LOC100804691 Eukaryotic translation initiation factor 3 subunit L, Glycine max

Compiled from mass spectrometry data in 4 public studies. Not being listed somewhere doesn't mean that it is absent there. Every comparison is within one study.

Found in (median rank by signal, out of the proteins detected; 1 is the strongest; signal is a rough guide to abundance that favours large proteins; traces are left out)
- root [#620 of 5500 (1 study)]
- leaf [#1200 of 4500 (2 studies, 1000 to 1500)]
- alternative protein food [#1800 of 4300 (1 study)]